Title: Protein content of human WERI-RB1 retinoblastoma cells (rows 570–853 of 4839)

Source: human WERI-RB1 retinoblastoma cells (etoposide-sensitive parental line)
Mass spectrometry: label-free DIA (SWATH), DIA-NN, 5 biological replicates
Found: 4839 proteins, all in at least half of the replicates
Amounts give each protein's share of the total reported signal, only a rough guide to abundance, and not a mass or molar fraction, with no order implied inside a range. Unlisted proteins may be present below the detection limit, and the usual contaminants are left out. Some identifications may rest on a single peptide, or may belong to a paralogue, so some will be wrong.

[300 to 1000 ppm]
API5 (Apoptosis inhibitor 5)
BCLAF1 (Bcl-2-associated transcription factor 1)
BTF3 (Transcription factor BTF3)
CARHSP1 (Calcium-regulated heat-stable protein 1)
CTPS1 (CTP synthase 1)
DDOST (Dolichyl-diphosphooligosaccharide--protein glycosyltransferase 48 kDa subunit)
EIF1AX/EIF1AY (Eukaryotic translation initiation factor 1A, X-chromosomal)
GSTM2/GSTM3/GSTM5 (Glutathione S-transferase Mu 2)
GYG1 (Glycogenin-1)
HDAC2/HDAC1 (Histone deacetylase 2)
HSPA4L/HSPH1/HSPA4 (Heat shock 70 kDa protein 4L)
MCM4 (DNA replication licensing factor MCM4)
MYL4 (Myosin light chain 4)
NDUFS3 (NADH dehydrogenase [ubiquinone] iron-sulfur protein 3, mitochondrial)
NPEPPS/NPEPPSL1 (Puromycin-sensitive aminopeptidase)
PRPH (Peripherin)
RPA1 (Replication protein A 70 kDa DNA-binding subunit)
RPL32 (Large ribosomal subunit protein eL32)
RPL8 (Large ribosomal subunit protein uL2)
SLC25A5 (ADP/ATP translocase 2)
SNRPC (U1 small nuclear ribonucleoprotein C)
SYP (Synaptophysin)
THEM6 (Protein THEM6)
TPM1 (Tropomyosin alpha-1 chain)
UQCRH (Cytochrome b-c1 complex subunit 6, mitochondrial)

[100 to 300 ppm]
AARS1 (Alanine--tRNA ligase, cytoplasmic)
ABHD10 (Palmitoyl-protein thioesterase ABHD10, mitochondrial)
ACAA2 (3-ketoacyl-CoA thiolase, mitochondrial)
ACBD7 (Acyl-CoA-binding domain-containing protein 7)
ACO2 (Aconitate hydratase, mitochondrial)
ACTL6A (Actin-like protein 6A)
ACTR2 (Actin-related protein 2)
ADH5 (Alcohol dehydrogenase class-3)
AIP (AH receptor-interacting protein)
ALDH18A1 (Delta-1-pyrroline-5-carboxylate synthase)
ALDH7A1 (Alpha-aminoadipic semialdehyde dehydrogenase)
ARG2 (Arginase-2, mitochondrial)
ARGLU1 (Arginine and glutamate-rich protein 1)
ARHGEF2 (Rho guanine nucleotide exchange factor 2)
ASNS (Asparagine synthetase [glutamine-hydrolyzing])
ATIC (Bifunctional purine biosynthesis protein ATIC)
ATOX1 (Copper transport protein ATOX1)
ATP5MF (ATP synthase F(0) complex subunit f, mitochondrial)
ATP5PB (ATP synthase peripheral stalk subunit b, mitochondrial)
ATP6V1E1 (V-type proton ATPase subunit E 1)
ATP6V1G1 (V-type proton ATPase subunit G 1)
BCL7C/BCL7A/BCL7B (B-cell CLL/lymphoma 7 protein family member C)
BOLA2 (BolA-like protein 2)
CAD (Multifunctional protein CAD)
CAP1 (Adenylyl cyclase-associated protein 1)
CAPZB (F-actin-capping protein subunit beta)
CDC37 (Hsp90 co-chaperone Cdc37)
CDKN2C (Cyclin-dependent kinase 4 inhibitor C)
CDV3 (Protein CDV3 homolog)
CETN2 (Centrin-2)
CHAMP1 (Chromosome alignment-maintaining phosphoprotein 1)
CHD4 (Chromodomain-helicase-DNA-binding protein 4)
CHMP4B (Charged multivesicular body protein 4b)
CISD2 (CDGSH iron-sulfur domain-containing protein 2)
CLNS1A (Methylosome subunit pICln)
CNDP2 (Cytosolic non-specific dipeptidase)
CNPY2 (Protein canopy homolog 2)
COA6 (Cytochrome c oxidase assembly factor 6 homolog)
COMT (Catechol O-methyltransferase)
COTL1 (Coactosin-like protein)
COX7A2 (Cytochrome c oxidase subunit 7A2, mitochondrial)
CTSB (Cathepsin B)
CTSD (Cathepsin D)
DBN1 (Drebrin)
DCTN2 (Dynactin subunit 2)
DDAH2 (Putative hydrolase DDAH2)
DDB1 (DNA damage-binding protein 1)
DDX1 (ATP-dependent RNA helicase DDX1)
DDX39B (Spliceosome RNA helicase DDX39B)
DDX42 (ATP-dependent RNA helicase DDX42)
DDX6 (Probable ATP-dependent RNA helicase DDX6)
DHX15 (ATP-dependent RNA helicase DHX15)
DHX16/DHX8/DHX15 (Pre-mRNA-splicing factor ATP-dependent RNA helicase DHX16)
DLAT (Dihydrolipoyllysine-residue acetyltransferase component of pyruvate dehydrogenase complex, mitochondrial)
DLST (Dihydrolipoyllysine-residue succinyltransferase component of 2-oxoglutarate dehydrogenase complex, mitochondrial)
DNAJA1 (DnaJ homolog subfamily A member 1)
DNAJC9 (DnaJ homolog subfamily C member 9)
DNM2/DNM1 (Dynamin-2)
DNM3/DNM2/DNM1 (Dynamin-3)
DPYSL5 (Dihydropyrimidinase-related protein 5)
DRAP1 (Dr1-associated corepressor)
DYNLL1/DYNLL2 (Dynein light chain 1, cytoplasmic)
DYNLRB1 (Dynein light chain roadblock-type 1)
ECH1 (Delta(3,5)-Delta(2,4)-dienoyl-CoA isomerase, mitochondrial)
ECHS1 (Enoyl-CoA hydratase, mitochondrial)
EFTUD2 (116 kDa U5 small nuclear ribonucleoprotein component)
EIF1/EIF1B (Eukaryotic translation initiation factor 1)
EIF2S1 (Eukaryotic translation initiation factor 2 subunit 1)
EIF3C/EIF3CL (Eukaryotic translation initiation factor 3 subunit C)
EIF3F (Eukaryotic translation initiation factor 3 subunit F)
EIF3J (Eukaryotic translation initiation factor 3 subunit J)
EIF4EBP1 (Eukaryotic translation initiation factor 4E-binding protein 1)
EMD (Emerin)
EML4 (Echinoderm microtubule-associated protein-like 4)
ERP44 (Endoplasmic reticulum resident protein 44)
EZR (Ezrin)
FAM136A (Protein FAM136A)
FAM50A/FAM50B (Protein FAM50A)
FIP1L1 (Pre-mRNA 3'-end-processing factor FIP1)
FKBP2 (Peptidyl-prolyl cis-trans isomerase FKBP2)
FKBP4 (Peptidyl-prolyl cis-trans isomerase FKBP4)
FLNA (Filamin-A)
FMR1/FXR1/FXR2 (Fragile X messenger ribonucleoprotein 1)
GART (Trifunctional purine biosynthetic protein adenosine-3)
GATD3 (Glutamine amidotransferase-like class 1 domain-containing protein 3, mitochondrial)
GCSH (Glycine cleavage system H protein, mitochondrial)
GLRX5 (Glutaredoxin-related protein 5, mitochondrial)
GMFB/GMFG (Glia maturation factor beta)
GNB3/GNB2/GNB1/… (Guanine nucleotide-binding protein G(I)/G(S)/G(T) subunit beta-3)
GNG4 (Guanine nucleotide-binding protein G(I)/G(S)/G(O) subunit gamma-4)
GPD2 (Glycerol-3-phosphate dehydrogenase, mitochondrial)
GSR (Glutathione reductase, mitochondrial)
GSTM3 (Glutathione S-transferase Mu 3)
HDGFL3 (Hepatoma-derived growth factor-related protein 3)
HDLBP (Vigilin)
HMGA2 (High mobility group protein HMGI-C)
HMOX2 (Heme oxygenase 2)
HNRNPUL2 (Heterogeneous nuclear ribonucleoprotein U-like protein 2)
HPRT1 (Hypoxanthine-guanine phosphoribosyltransferase)
IARS1 (Isoleucine--tRNA ligase, cytoplasmic)
IMMT (MICOS complex subunit MIC60)
IMPDH2 (Inosine-5'-monophosphate dehydrogenase 2)
KIF5A/KIF5C/KIF5B (Kinesin heavy chain isoform 5A)
LMAN1 (Protein ERGIC-53)
LMNB2 (Lamin-B2)
LMOD1 (Leiomodin-1)
LSM5 (U6 snRNA-associated Sm-like protein LSm5)
LSM7 (U6 snRNA-associated Sm-like protein LSm7)
LUC7L/LUC7L2 (Putative RNA-binding protein Luc7-like 1)
LUC7L3 (Luc7-like protein 3)
LYPLA1 (Acyl-protein thioesterase 1)
MACROH2A2 (Core histone macro-H2A.2)
MAGOHB/MAGOH (Protein mago nashi homolog 2)
MAPK15 (Mitogen-activated protein kinase 15)
MAPRE3/MAPRE1 (Microtubule-associated protein RP/EB family member 3)
MAT2A (S-adenosylmethionine synthase isoform type-2)
MCFD2 (Multiple coagulation factor deficiency protein 2)
MCM2 (DNA replication licensing factor MCM2)
MCM5 (DNA replication licensing factor MCM5)
MCM6 (DNA replication licensing factor MCM6)
MCM7 (DNA replication licensing factor MCM7)
MSH2 (DNA mismatch repair protein Msh2)
MSH6 (DNA mismatch repair protein Msh6)
MSI2 (RNA-binding protein Musashi homolog 2)
MTHFD1 (C-1-tetrahydrofolate synthase, cytoplasmic)
MYH11/MYH10 (Myosin-11)
NAXE (NAD(P)H-hydrate epimerase)
NDUFA2 (NADH dehydrogenase [ubiquinone] 1 alpha subcomplex subunit 2)
NDUFA4 (Cytochrome c oxidase subunit NDUFA4)
NDUFA8 (NADH dehydrogenase [ubiquinone] 1 alpha subcomplex subunit 8)
NDUFB10 (NADH dehydrogenase [ubiquinone] 1 beta subcomplex subunit 10)
NDUFS6 (NADH dehydrogenase [ubiquinone] iron-sulfur protein 6, mitochondrial)
NFU1 (NFU1 iron-sulfur cluster scaffold homolog, mitochondrial)
NHERF1 (Na(+)/H(+) exchange regulatory cofactor NHE-RF1)
NHP2 (H/ACA ribonucleoprotein complex subunit 2)
NOLC1 (Nucleolar and coiled-body phosphoprotein 1)
NOP56 (Nucleolar protein 56)
NOP58 (Nucleolar protein 58)
NSF (Vesicle-fusing ATPase)
NSUN2 (RNA cytosine C(5)-methyltransferase NSUN2)
NTMT1 (N-terminal Xaa-Pro-Lys N-methyltransferase 1)
NTPCR (Cancer-related nucleoside-triphosphatase)
NUP50 (Nuclear pore complex protein Nup50)
NUP62 (Nuclear pore glycoprotein p62)
OLA1 (Obg-like ATPase 1)
PAFAH1B1 (Platelet-activating factor acetylhydrolase IB subunit beta)
PAK1 (Serine/threonine-protein kinase PAK 1)
PAPSS1 (Bifunctional 3'-phosphoadenosine 5'-phosphosulfate synthase 1)
PARP1 (Poly [ADP-ribose] polymerase 1)
PCBP3 (Poly(rC)-binding protein 3)
PCMT1 (Protein-L-isoaspartate(D-aspartate) O-methyltransferase)
PCNP (PEST proteolytic signal-containing nuclear protein)
PDHA1 (Pyruvate dehydrogenase E1 component subunit alpha, somatic form, mitochondrial)
PDHA2/PDHA1 (Pyruvate dehydrogenase E1 component subunit alpha, testis-specific form, mitochondrial)
PDHB (Pyruvate dehydrogenase E1 component subunit beta, mitochondrial)
PFDN6 (Prefoldin subunit 6)
PHF5A (PHD finger-like domain-containing protein 5A)
PIN1 (Peptidyl-prolyl cis-trans isomerase NIMA-interacting 1)
PIN4 (Peptidyl-prolyl cis-trans isomerase NIMA-interacting 4)
PLIN3 (Perilipin-3)
PMVK (Phosphomevalonate kinase)
PNN (Pinin)
POGZ (Pogo transposable element with ZNF domain)
PPP1CC/PPP1CB/PPP1CA (Serine/threonine-protein phosphatase PP1-gamma catalytic subunit)
PRDX4 (Peroxiredoxin-4)
PRKAR1A (cAMP-dependent protein kinase type I-alpha regulatory subunit)
PRMT1 (Protein arginine N-methyltransferase 1)
PRPS2/PRPS1/PRPS1L1 (Ribose-phosphate pyrophosphokinase 2)
PRXL2A (Peroxiredoxin-like 2A)
PSMA1 (Proteasome subunit alpha type-1)
PSMA4 (Proteasome subunit alpha type-4)
PSMA6 (Proteasome subunit alpha type-6)
PSMB6 (Proteasome subunit beta type-6)
PSMC2 (26S proteasome regulatory subunit 7)
PSMD1 (26S proteasome non-ATPase regulatory subunit 1)
PSMD4 (26S proteasome non-ATPase regulatory subunit 4)
PUF60 (Poly(U)-binding-splicing factor PUF60)
PYCR1/PYCR2 (Pyrroline-5-carboxylate reductase 1, mitochondrial)
QPRT (Nicotinate-nucleotide pyrophosphorylase [carboxylating])
RAB35 (Ras-related protein Rab-35)
RAC1/RAC2/RAC3 (Ras-related C3 botulinum toxin substrate 1)
RAD23A (UV excision repair protein RAD23 homolog A)
RALY (RNA-binding protein Raly)
RALYL (RNA-binding Raly-like protein)
RANBP6/IPO5 (Ran-binding protein 6)
RBM25 (RNA-binding protein 25)
RFC4 (Replication factor C subunit 4)
RPA2 (Replication protein A 32 kDa subunit)
RPA3 (Replication protein A 14 kDa subunit)
RPL13A/RPL13AP3 (Large ribosomal subunit protein uL13)
RPL27 (Large ribosomal subunit protein eL27)
RPL28 (Large ribosomal subunit protein eL28)
RPL35A (Large ribosomal subunit protein eL33)
RPL5 (Large ribosomal subunit protein uL18)
RPL7A (Large ribosomal subunit protein eL8)
RPN1 (Dolichyl-diphosphooligosaccharide--protein glycosyltransferase subunit 1)
RPRD1B (Regulation of nuclear pre-mRNA domain-containing protein 1B)
RPS11 (Small ribosomal subunit protein uS17)
RPS15 (Small ribosomal subunit protein uS19)
RPS24 (Small ribosomal subunit protein eS24)
RPS27 (Small ribosomal subunit protein eS27)
RPS29 (Small ribosomal subunit protein uS14)
RPS8 (Small ribosomal subunit protein eS8)
RTCB (RNA-splicing ligase RtcB homolog)
RTN3 (Reticulon-3)
SAE1 (SUMO-activating enzyme subunit 1)
SAR1B/SAR1A (Small COPII coat GTPase SAR1B)
SCRN1 (Secernin-1)
SDHB (Succinate dehydrogenase [ubiquinone] iron-sulfur subunit, mitochondrial)
SEPTIN9 (Septin-9)
SF3B3 (Splicing factor 3B subunit 3)
SFXN1 (Sideroflexin-1)
SLC25A24 (Mitochondrial adenyl nucleotide antiporter SLC25A24)
SMAP (Small acidic protein)
SMARCA5/SMARCA1 (SWI/SNF-related matrix-associated actin-dependent regulator of chromatin subfamily A member 5)
SMC1A (Structural maintenance of chromosomes protein 1A)
SMNDC1 (Survival of motor neuron-related-splicing factor 30)
SNRPB2/SNRPA (U2 small nuclear ribonucleoprotein B'')
SNRPD1 (Small nuclear ribonucleoprotein Sm D1)
SNRPN/SNRPB (Small nuclear ribonucleoprotein-associated protein N)
SON (Protein SON)
SRM (Spermidine synthase)
SRRM1 (Serine/arginine repetitive matrix protein 1)
SRRM2 (Serine/arginine repetitive matrix protein 2)
SRSF10 (Serine/arginine-rich splicing factor 10)
SRSF11 (Serine/arginine-rich splicing factor 11)
SSR1 (Translocon-associated protein subunit alpha)
STRAP (Serine-threonine kinase receptor-associated protein)
SUGP2 (SURP and G-patch domain-containing protein 2)
SUMO2 (Small ubiquitin-related modifier 2)
SUPT16H (FACT complex subunit SPT16)
TARDBP (TAR DNA-binding protein 43)
TARS1 (Threonine--tRNA ligase 1, cytoplasmic)
TBCB (Tubulin-folding cofactor B)
TIMM10 (Mitochondrial import inner membrane translocase subunit Tim10)
TNPO1 (Transportin-1)
TOMM20 (Mitochondrial import receptor subunit TOM20 homolog)
TOMM40 (Mitochondrial import receptor subunit TOM40 homolog)
TOP1 (DNA topoisomerase 1)
TPD52 (Tumor protein D52)
TPR (Nucleoprotein TPR)
TRIR (Telomerase RNA component interacting RNase)
TSTD1 (Thiosulfate:glutathione sulfurtransferase)
TUBB3 (Tubulin beta-3 chain)
TUBG1/TUBG2 (Tubulin gamma-1 chain)
TXNDC5 (Thioredoxin domain-containing protein 5)
TXNRD1 (Thioredoxin reductase 1, cytoplasmic)
UBE2M (NEDD8-conjugating enzyme Ubc12)
UFC1 (Ubiquitin-fold modifier-conjugating enzyme 1)
UQCRB (Cytochrome b-c1 complex subunit 7)
UQCRFS1P1/UQCRFS1 (Putative cytochrome b-c1 complex subunit Rieske-like protein 1)
VAPA (Vesicle-associated membrane protein-associated protein A)
VAPB/VAPA (Vesicle-associated membrane protein-associated protein B/C)
VAT1 (Synaptic vesicle membrane protein VAT-1 homolog)
VIM (Vimentin)
WBP11 (WW domain-binding protein 11)
YWHAH (14-3-3 protein eta)
ZNF207 (BUB3-interacting and GLEBS motif-containing protein ZNF207)
ZRANB2 (Zinc finger Ran-binding domain-containing protein 2)